# map Methionine aminopeptidase in Escherichia coli [P0AE18]

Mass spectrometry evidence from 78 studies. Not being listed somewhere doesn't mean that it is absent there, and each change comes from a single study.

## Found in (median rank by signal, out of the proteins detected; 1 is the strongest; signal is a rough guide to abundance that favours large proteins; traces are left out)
cultured cells (Escherichia coli with Escherichia virus T7)  no. 230 of 2700 (1 study)
cultured cells  no. 390 of 1600 (68 studies, middle half 320 to 480)
biofilm  no. 470 of 2100 (2 studies, 410 to 530)
cultured cells (Escherichia coli with Eggerthella lenta)  no. 380 of 1300 (1 study)
cultured cells (Escherichia coli with Escherichia phage hildybeyeler)  no. 530 of 2400 (1 study)
adhered cells  no. 360 of 1000 (1 study)
cultured cells (Escherichia coli with Piromyces finnis)  no. 510 of 1600 (1 study)
SNU-C5 cells (Homo sapiens with Escherichia coli)  no. 5100 of 9100 (1 study)

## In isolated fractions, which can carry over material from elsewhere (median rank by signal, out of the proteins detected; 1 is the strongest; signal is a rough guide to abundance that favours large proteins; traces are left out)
culture medium (Escherichia phage lambda with Escherichia coli)  no. 200 of 1500 (1 study)
cultured cells, soluble fraction  no. 330 of 2100 (1 study)
cultured cells, 20S particles  no. 290 of 1100 (1 study)
cultured cells, insoluble fraction  no. 520 of 2100 (1 study)

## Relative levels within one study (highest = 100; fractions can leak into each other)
fractions of cultured cells: membrane vesicles, gradient fraction 2 100, membrane vesicles, gradient fraction 11 68, membrane vesicles, gradient fraction 3 64, membrane vesicles, gradient fraction 8 56, down to membrane vesicles, gradient fraction 6 47

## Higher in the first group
fur deletion vs wild type, anaerobic growth [Escherichia coli K-12 MG1655 cells grown in MOPS glucose minimal medium]: 2.1-fold (n=3)
fur ryhB double deletion vs wild type, anaerobic growth [Escherichia coli K-12 MG1655 cells grown in MOPS glucose minimal medium]: 2.2-fold (n=3)
aerobic vs anaerobic growth, wild type [Escherichia coli K-12 MG1655 cells grown in MOPS glucose minimal medium]: 1.8-fold (n=3)
nitroxoline-resistant mutant M1 vs wild type [Escherichia coli ATCC 25922 grown to early stationary phase in Mueller-Hinton broth]: 1.6-fold (n=4)
2,2'-dipyridyl (iron chelation) vs no chelator, in tusA deletion [Escherichia coli BW25113 cells grown anaerobically in LB with nitrate]: 1.9-fold (n=3)
EPEC-0 infection (2 h) vs uninfected [human SNU-C5 colorectal cancer cells]: 5.9-fold (n=2)
EPEC-1 infection (2 h) vs uninfected [human SNU-C5 colorectal cancer cells]: 28-fold (n=2)
EPEC-2 infection (2 h) vs uninfected [human SNU-C5 colorectal cancer cells]: 21-fold (n=2)
EPEC-1 TirAA infection (2 h) vs uninfected [human SNU-C5 colorectal cancer cells]: 34-fold (n=2)

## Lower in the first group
editing-deficient IleRS vs wild-type IleRS, both with clpB deletion and valine added [Escherichia coli K-12 cells]: 1.5-fold (n=4)
valine added vs no addition, editing-deficient IleRS [Escherichia coli K-12 cells]: 1.6-fold (n=4)
periplasmic hGH production (DsbA signal peptide) vs empty vector [Escherichia coli W3110 Δrha cells carrying a rhamnose-inducible expression vector, grown in LB]: 2.8-fold (n=3)
periplasmic hGH production (OmpA signal peptide) vs empty vector [Escherichia coli W3110 Δrha cells carrying a rhamnose-inducible expression vector, grown in LB]: 2.7-fold (n=3)
90 min outgrowth vs stationary phase (0 min) [Escherichia coli K-12 cells growing in LB]: 1.8-fold (n=2)
hfq deletion vs wild type [Escherichia coli K-12 MG1655 cells grown in Gutnick minimal medium and nitrogen-starved for 24 h]: 1.3-fold (n=3)
tusA deletion vs wild type [Escherichia coli BW25113 cells grown anaerobically in LB with nitrate]: 1.5-fold (n=3)
stationary phase (22 h) vs exponential phase (3 h) [Escherichia coli BLR(DE3) cells grown in Luria Bertani broth]: 3-fold (n=5)